# Proteome of single human PC9 and H1975 lung adenocarcinoma cells processed on a microfluidic chip (1 to 258 of 1549)

Single cells from two human non-small cell lung cancer lines, PC9 and H1975, were lysed, digested and TMT-labelled on a microfluidic chip and analysed by mass spectrometry. Both lines are EGFR-mutant lung adenocarcinoma models, H1975 additionally carrying the T790M resistance mutation; cells from the two lines are pooled here.

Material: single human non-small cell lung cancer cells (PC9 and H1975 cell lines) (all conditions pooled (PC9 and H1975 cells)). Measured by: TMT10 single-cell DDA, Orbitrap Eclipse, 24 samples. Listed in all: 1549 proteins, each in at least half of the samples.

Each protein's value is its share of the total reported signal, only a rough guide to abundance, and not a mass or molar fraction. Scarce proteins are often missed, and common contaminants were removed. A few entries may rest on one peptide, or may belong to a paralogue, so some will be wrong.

gene_name	protein	abundance (%)
AHNAK	Neuroblast differentiation-associated protein AHNAK	2.4
FLNA	Filamin-A	1.7
ACTB	Actin, cytoplasmic 1	1.7
MYH9	Myosin-9	1.4
ENO1	Alpha-enolase	1.2
HSP90AA1	Heat shock protein HSP 90-alpha	1.2
KRT8	Keratin, type II cytoskeletal 8	1.2
ANXA2	Annexin A2	1.1
HSPA8	Heat shock cognate 71 kDa protein	1.1
KRT18	Keratin, type I cytoskeletal 18	0.98
EEF1A1	Elongation factor 1-alpha 1	0.98
FLNB	Filamin-B	0.93
NCL	Nucleolin	0.93
PKM	Pyruvate kinase PKM	0.76
KRT19	Keratin, type I cytoskeletal 19	0.76
HSPD1	60 kDa heat shock protein, mitochondrial	0.75
ALDOA	Fructose-bisphosphate aldolase A	0.7
PLEC	Plectin	0.68
KRT7	KRT7 protein	0.67
PRDX1	Peroxiredoxin-1	0.66
TUBA1B	Tubulin alpha-1B chain	0.62
EZR	Ezrin	0.6
HSP90AB1	Heat shock protein HSP 90-beta	0.6
LMNA	Prelamin-A/C	0.6
NPM1	Nucleophosmin	0.6
RPS27A	Ubiquitin-ribosomal protein eS31 fusion protein	0.55
ANXA1	Annexin A1	0.55
EEF2	Elongation factor 2	0.53
TKT	Transketolase	0.51
GAPDH	Glyceraldehyde-3-phosphate dehydrogenase	0.51
HNRNPA2B1	Heterogeneous nuclear ribonucleoproteins A2/B1	0.51
HSPA5	Endoplasmic reticulum chaperone BiP	0.5
LDHA	L-lactate dehydrogenase A chain	0.49
PGK1	Phosphoglycerate kinase 1	0.48
P4HB	Protein disulfide-isomerase	0.47
HSP90B1	Endoplasmin	0.47
ACTN4	Alpha-actinin-4	0.45
PPIA	Peptidyl-prolyl cis-trans isomerase A	0.44
VIM	Vimentin	0.42
PFN1	Profilin-1	0.42
CALM3	Calmodulin-3	0.4
AKR1C3	Aldo-keto reductase family 1 member C3	0.39
SPTAN1	Spectrin alpha chain, non-erythrocytic 1	0.37
G6PD	Glucose-6-phosphate 1-dehydrogenase	0.37
PDIA3	Protein disulfide-isomerase A3	0.37
TPM4	Tropomyosin alpha-4 chain	0.37
LDHB	L-lactate dehydrogenase B chain	0.37
DYNC1H1	Cytoplasmic dynein 1 heavy chain 1	0.36
YWHAZ	14-3-3 protein zeta/delta	0.36
TUBB4B	Tubulin beta-4B chain	0.34
HSPA1B	Heat shock 70 kDa protein 1B	0.34
CALR	Calreticulin	0.32
PDIA4	Protein disulfide-isomerase A4	0.32
HSPE1	10 kDa heat shock protein, mitochondrial	0.32
AKR1B1	Aldo-keto reductase family 1 member B1	0.31
H1-3	Histone H1.3	0.31
HNRNPK	Heterogeneous nuclear ribonucleoprotein K	0.31
CFL1	Cofilin-1	0.31
MTHFD1	C-1-tetrahydrofolate synthase, cytoplasmic	0.3
STIP1	Stress-induced-phosphoprotein 1	0.3
PA2G4	Proliferation-associated protein 2G4	0.29
HSPA9	Stress-70 protein, mitochondrial	0.28
PABPC1	Polyadenylate-binding protein 1	0.28
MSN	Moesin	0.28
IQGAP1	Ras GTPase-activating-like protein IQGAP1	0.28
YWHAB	14-3-3 protein beta/alpha	0.27
UCHL1	Ubiquitin carboxyl-terminal hydrolase isozyme L1	0.27
SPTBN1	Spectrin beta chain, non-erythrocytic 1	0.27
MAP4	Microtubule-associated protein 4	0.27
NME1	Nucleoside diphosphate kinase A	0.27
FKBP4	Peptidyl-prolyl cis-trans isomerase FKBP4	0.26
LRPPRC	Leucine-rich PPR motif-containing protein, mitochondrial	0.26
S100A6	Protein S100-A6	0.26
GSTP1	Glutathione S-transferase P	0.26
YWHAE	14-3-3 protein epsilon	0.26
HSPB1	Heat shock protein beta-1	0.25
VCL	Vinculin	0.25
EIF4G1	Eukaryotic translation initiation factor 4 gamma 1	0.25
H2BC12	Histone H2B type 1-K	0.25
CCT5	T-complex protein 1 subunit epsilon	0.24
RPL6	Large ribosomal subunit protein eL6	0.24
MDH1	Malate dehydrogenase, cytoplasmic	0.24
SND1	Staphylococcal nuclease domain-containing protein 1	0.24
FASN	Fatty acid synthase	0.24
EIF5A	Eukaryotic translation initiation factor 5A-1	0.23
EEF1G	Elongation factor 1-gamma	0.23
RPL5	Large ribosomal subunit protein uL18	0.23
GPI	Glucose-6-phosphate isomerase	0.23
S100A11	Protein S100-A11	0.23
RPS3A	Small ribosomal subunit protein eS1	0.23
ANXA3	Annexin A3	0.23
RPS3	Small ribosomal subunit protein uS3	0.22
ANXA5	Annexin A5	0.22
ATP5F1A	ATP synthase F(1) complex subunit alpha, mitochondrial	0.22
CTTN	Src substrate cortactin	0.22
TMSB4X	Thymosin beta-4	0.22
XRCC6	X-ray repair cross-complementing protein 6	0.22
MDH2	Malate dehydrogenase, mitochondrial	0.22
TRIM28	Transcription intermediary factor 1-beta	0.21
TPI1	Triosephosphate isomerase	0.21
COTL1	Coactosin-like protein	0.21
VCP	Transitional endoplasmic reticulum ATPase	0.21
CCT8	T-complex protein 1 subunit theta	0.21
HDLBP	Vigilin	0.21
CANX	Calnexin	0.2
MYL6	Myosin light polypeptide 6	0.2
PCNA	Proliferating cell nuclear antigen	0.2
LGALS1	Galectin-1	0.2
CLTC	Clathrin heavy chain 1	0.2
RPS11	Small ribosomal subunit protein uS17	0.2
CCT6A	T-complex protein 1 subunit zeta	0.19
RPL3	Large ribosomal subunit protein uL3	0.19
RPS4X	Small ribosomal subunit protein eS4, X isoform	0.19
LMNB1	Lamin-B1	0.19
PARK7	Parkinson disease protein 7	0.18
RPL23A	Large ribosomal subunit protein uL23	0.18
RPL8	Large ribosomal subunit protein uL2	0.18
TAGLN2	Transgelin-2	0.18
XRCC5	X-ray repair cross-complementing protein 5	0.18
TGM2	Protein-glutamine gamma-glutamyltransferase 2	0.18
PARP1	Poly [ADP-ribose] polymerase 1	0.18
ACTN1	Alpha-actinin-1	0.18
FSCN1	Fascin	0.18
RPS6	Small ribosomal subunit protein eS6	0.17
EEF1B2	Elongation factor 1-beta	0.17
HNRNPU	Heterogeneous nuclear ribonucleoprotein U	0.17
PLS3	Plastin-3	0.17
PRDX6	Peroxiredoxin-6	0.17
TXN	Thioredoxin	0.17
PRDX2	Peroxiredoxin-2	0.17
EEF1D	Elongation factor 1-delta	0.17
RPS16	Small ribosomal subunit protein uS9	0.17
NQO1	NAD(P)H dehydrogenase [quinone] 1	0.17
TALDO1	Transaldolase	0.17
RPS25	Small ribosomal subunit protein eS25	0.17
HMGA1	High mobility group protein HMG-I/HMG-Y	0.16
LASP1	LIM and SH3 domain protein 1	0.16
EPRS1	Bifunctional glutamate/proline--tRNA ligase	0.16
VDAC1	Non-selective voltage-gated ion channel VDAC1	0.16
HSPA4	Heat shock 70 kDa protein 4	0.16
TUFM	Elongation factor Tu, mitochondrial	0.15
UBA1	Ubiquitin-like modifier-activating enzyme 1	0.15
RPLP2	Large ribosomal subunit protein P2	0.15
MAPRE1	Microtubule-associated protein RP/EB family member 1	0.15
RACK1	Small ribosomal subunit protein RACK1	0.15
IDH1	Isocitrate dehydrogenase [NADP] cytoplasmic	0.15
RPL17	Large ribosomal subunit protein uL22	0.15
DDX5	Probable ATP-dependent RNA helicase DDX5	0.15
EIF4A1	Eukaryotic initiation factor 4A-I	0.15
EIF5B	Eukaryotic translation initiation factor 5B	0.15
RPL13	Large ribosomal subunit protein eL13	0.14
NONO	Non-POU domain-containing octamer-binding protein	0.14
SLC25A5	ADP/ATP translocase 2	0.14
LIMA1	LIM domain and actin-binding protein 1	0.14
ATP5F1B	ATP synthase F(1) complex subunit beta, mitochondrial	0.14
MARCKS	Myristoylated alanine-rich C-kinase substrate	0.14
VDAC2	Non-selective voltage-gated ion channel VDAC2	0.14
RAD23B	UV excision repair protein RAD23 homolog B	0.14
PDCD6IP	Programmed cell death 6-interacting protein	0.14
S100A10	Protein S100-A10	0.14
HNRNPA1	Heterogeneous nuclear ribonucleoprotein A1	0.14
AARS1	Alanine--tRNA ligase, cytoplasmic	0.14
CCT2	T-complex protein 1 subunit beta	0.14
SYNCRIP	Heterogeneous nuclear ribonucleoprotein Q	0.14
TXNRD1	Thioredoxin reductase 1, cytoplasmic	0.14
PPA1	Inorganic pyrophosphatase	0.14
KHSRP	Far upstream element-binding protein 2	0.13
RAB1A	Ras-related protein Rab-1A	0.13
NAMPT	Nicotinamide phosphoribosyltransferase	0.13
HNRNPC	Heterogeneous nuclear ribonucleoproteins C1/C2	0.13
H3C1	Histone H3.1	0.13
NASP	Nuclear autoantigenic sperm protein	0.13
PHGDH	D-3-phosphoglycerate dehydrogenase	0.13
RPL23	Large ribosomal subunit protein uL14	0.13
WDR1	WD repeat-containing protein 1	0.12
RRBP1	Ribosome-binding protein 1	0.12
OLA1	Obg-like ATPase 1	0.12
HDGF	Hepatoma-derived growth factor	0.12
PRDX5	Peroxiredoxin-5, mitochondrial	0.12
BCAP31	B-cell receptor-associated protein 31	0.12
GOT2	Aspartate aminotransferase, mitochondrial	0.12
COPA	Coatomer subunit alpha	0.12
RPS19	Small ribosomal subunit protein eS19	0.12
ILF3	Interleukin enhancer-binding factor 3	0.12
TUBB	Tubulin beta chain	0.12
PSMD2	26S proteasome non-ATPase regulatory subunit 2	0.12
IMPDH2	Inosine-5'-monophosphate dehydrogenase 2	0.12
CCT7	T-complex protein 1 subunit eta	0.11
PYGB	Glycogen phosphorylase, brain form	0.11
MYL12B	Myosin regulatory light chain 12B	0.11
S100A13	Protein S100-A13	0.11
RPS18	Small ribosomal subunit protein uS13	0.11
SERBP1	SERPINE1 mRNA-binding protein 1	0.11
ARHGDIB	Rho GDP-dissociation inhibitor 2	0.11
RPS7	Small ribosomal subunit protein eS7	0.11
RPS2	Small ribosomal subunit protein uS5	0.11
RPL27	Large ribosomal subunit protein eL27	0.11
BASP1	Brain acid soluble protein 1	0.11
RPL7A	Large ribosomal subunit protein eL8	0.11
RPS8	Small ribosomal subunit protein eS8	0.11
PGD	6-phosphogluconate dehydrogenase, decarboxylating	0.11
MVP	Major vault protein	0.11
ACLY	ATP-citrate synthase	0.11
EIF3A	Eukaryotic translation initiation factor 3 subunit A	0.11
FH	Fumarate hydratase, mitochondrial	0.11
CLIC1	Chloride intracellular channel protein 1	0.11
PPIB	Peptidyl-prolyl cis-trans isomerase B	0.11
AKR1B10	Aldo-keto reductase family 1 member B10	0.11
RPLP0	Large ribosomal subunit protein uL10	0.11
RAN	GTP-binding nuclear protein Ran	0.11
SEPTIN9	Septin-9	0.11
RPS9	Small ribosomal subunit protein uS4	0.1
HMGB1	High mobility group protein B1	0.1
PLIN3	Perilipin-3	0.1
H2AX	Histone H2AX	0.1
ETFA	Electron transfer flavoprotein subunit alpha, mitochondrial	0.1
PEBP1	Phosphatidylethanolamine-binding protein 1	0.1
RUVBL1	RuvB-like 1	0.1
FUS	RNA-binding protein FUS	0.1
H4C1	Histone H4	0.1
SFPQ	Splicing factor, proline- and glutamine-rich	0.1
HMGN1	Non-histone chromosomal protein HMG-14	0.099
DPYSL5	Dihydropyrimidinase-related protein 5	0.099
ATIC	Bifunctional purine biosynthesis protein ATIC	0.099
SLC3A2	Amino acid transporter heavy chain SLC3A2	0.099
GDI2	Rab GDP dissociation inhibitor beta	0.099
PSME1	Proteasome activator complex subunit 1	0.099
CSE1L	Exportin-2	0.098
TPM3	Tropomyosin alpha-3 chain	0.098
HNRNPM	Heterogeneous nuclear ribonucleoprotein M	0.098
EIF2S2	Eukaryotic translation initiation factor 2 subunit 2	0.098
PHB2	Prohibitin-2	0.097
ANP32A	Acidic leucine-rich nuclear phosphoprotein 32 family member A	0.096
RPS10	Small ribosomal subunit protein eS10	0.096
SFN	14-3-3 protein sigma	0.096
PCBP2	Poly(rC)-binding protein 2	0.096
CCT3	T-complex protein 1 subunit gamma	0.095
UGDH	UDP-glucose 6-dehydrogenase	0.095
YWHAH	14-3-3 protein eta	0.095
DSP	Desmoplakin	0.094
RPS24	Small ribosomal subunit protein eS24	0.094
SOD1	Superoxide dismutase [Cu-Zn]	0.093
CTSD	Cathepsin D	0.093
RCN1	Reticulocalbin-1	0.092
NACA	Nascent polypeptide-associated complex subunit alpha, muscle-specific form	0.092
MTPN	Myotrophin	0.092
MCM3	DNA replication licensing factor MCM3	0.091
RPN1	Dolichyl-diphosphooligosaccharide--protein glycosyltransferase subunit 1	0.091
EIF2S1	Eukaryotic translation initiation factor 2 subunit 1	0.09
CCT4	T-complex protein 1 subunit delta	0.09
YARS1	Tyrosine--tRNA ligase, cytoplasmic	0.09
RPL26	Large ribosomal subunit protein uL24	0.09
PRKDC	DNA-dependent protein kinase catalytic subunit	0.09
RANBP1	Ran-specific GTPase-activating protein	0.089
RPSA	Small ribosomal subunit protein uS2	0.088
RDX	Radixin	0.088
RPL9	Large ribosomal subunit protein uL6	0.087
IMMT	MICOS complex subunit MIC60	0.087

Simple epithelial keratins 8, 18, 19 and 7 rank near the top, as expected for carcinoma cells of lung glandular origin. Alongside them sit large cytoskeletal scaffolds such as AHNAK, filamins, myosin-9 and plectin, plus abundant chaperones and glycolytic enzymes.